Metabolites in right atrial tissue of non-ischemic Langendorff-perfused rat hearts

Hearts from male and female Sprague-Dawley rats were perfused ex vivo by the Langendorff method with a glucose-containing Tyrode's solution, with blebbistatin added to stop contraction, and were not subjected to ischemia. Right atrial tissue was then frozen and extracted for a targeted ion chromatography–mass spectrometry panel of anionic metabolites, covering glycolysis, the TCA cycle, the pentose phosphate pathway and nucleotides.

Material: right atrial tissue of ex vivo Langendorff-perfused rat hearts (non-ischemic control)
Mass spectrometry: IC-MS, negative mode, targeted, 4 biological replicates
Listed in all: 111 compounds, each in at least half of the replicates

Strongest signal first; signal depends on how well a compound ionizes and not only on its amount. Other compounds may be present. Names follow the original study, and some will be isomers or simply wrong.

| rank | metabolite |
| --- | --- |
| 1 | Glutamic acid |
| 2 | Aspartic acid |
| 3 | Taurine |
| 4 | Glutathione |
| 5 | Ribose 1-phosphate |
| 6 | Lactic acid |
| 7 | ADP or dGDP |
| 8 | Citric acid |
| 9 | Uric acid |
| 10 | Malic acid |
| 11 | gamma-Glutamyltaurine |
| 12 | Galactose 1-phosphate |
| 13 | dGMP or AMP |
| 14 | Glucose 6-phosphate |
| 15 | Succinic acid |
| 16 | 2-Phosphoglyceric acid |
| 17 | Glucose |
| 18 | Sedoheptulose 7-phosphate |
| 19 | Glycerol 3-phosphate |
| 20 | Threonic acid |
| 21 | GMP |
| 22 | Fructose 1-phosphate |
| 23 | Glucose 1-phosphate |
| 24 | Glyceric acid |
| 25 | Pyroglutamic acid |
| 26 | Glu-Glu |
| 27 | N-Acetylaspartic acid |
| 28 | N-Acetylneuraminic acid |
| 29 | IMP |
| 30 | Mannose 6-phosphate |
| 31 | Homocysteinesulfinic acid |
| 32 | Hydroxymalonic acid |
| 33 | Fructose 6-phosphate |
| 34 | Fructose 1,6-bisphosphate |
| 35 | Glucose 1,6-bisphosphate |
| 36 | Riboflavin cyclic-4',5'-phosphate |
| 37 | Gluconic acid |
| 38 | Uridine |
| 39 | Ribonic acid |
| 40 | ATP or dGTP |
| 41 | GDP |
| 42 | 2-Hydroxyglutaric acid |
| 43 | Isocitric acid |
| 44 | Oxalic acid |
| 45 | Citryl-glutamate |
| 46 | CMP-N-acetylneuraminic acid |
| 47 | Succinic semialdehyde |
| 48 | Galacturonic acid |
| 49 | 2-Hydroxyadipic acid or 3-Hydroxy-3-methylglutaric acid |
| 50 | Glucaric acid |
| 51 | Glucuronic acid 1-phosphate |
| 52 | Sedoheptulose 1,7-bisphosphate |
| 53 | 2-Methylglutaric acid |
| 54 | Pantothenic acid |
| 55 | FMN |
| 56 | UMP |
| 57 | 2-Oxoglutaric acid |
| 58 | Phosphoenolpyruvic acid |
| 59 | Erythrose 4-phosphate |
| 60 | Adenylosuccinic acid |
| 61 | gamma-Glutamylalanine |
| 62 | Pyruvic acid |
| 63 | Asp-Glu |
| 64 | 4-Methyl-2-oxopentanoic acid |
| 65 | CAR 2:0 |
| 66 | Pyridoxal 5'-phosphate |
| 67 | Glyoxylic acid |
| 68 | ADP-ribose |
| 69 | 1-Pyrroline-2-carboxylic acid |
| 70 | Cysteic acid |
| 71 | 2-Aminomuconic acid |
| 72 | 3-Hydroxybutyric acid |
| 73 | Phosphoethanolamine |
| 74 | cis-Aconitic acid |
| 75 | Orotic acid |
| 76 | Phosphocreatine |
| 77 | UDP |
| 78 | Orotidine |
| 79 | Ribose 1,5-bisphosphate |
| 80 | Glucono-1,5-lactone |
| 81 | 6-Phosphogluconic acid |
| 82 | CMP |
| 83 | Glycerophosphocholine |
| 84 | N-Acetylmethionine |
| 85 | N-Formylmethionine |
| 86 | UDP-N-acetylglucosamine |
| 87 | Butyric acid |
| 88 | Malonic acid |
| 89 | N-Acetylglutamic acid |
| 90 | Galactaric acid |
| 91 | cAMP |
| 92 | Xanthosine 5'-monophosphate |
| 93 | GDP-mannose |
| 94 | dTMP |
| 95 | FAD |
| 96 | Deoxyribose 5-phosphate |
| 97 | Adenosine 3'-phosphate 5'-phosphosulfate |
| 98 | Oxaloacetic acid |
| 99 | GTP |
| 100 | UDP-N-acetylgalactosamine |
| 101 | ADP-glucose |
| 102 | CDP |
| 103 | Fumaric acid |
| 104 | 2,3-Diphosphoglyceric acid |
| 105 | Glutaric acid |
| 106 | 2-Hydroxybutyric acid |
| 107 | CDP-ethanolamine |
| 108 | 5'-Phosphoribosyl-N-formylglycinamide |
| 109 | UTP |
| 110 | CTP |
| 111 | Ureidosuccinic acid |

Energy-carrying compounds such as ATP and phosphocreatine rank low here, which does not mean they are scarce in heart.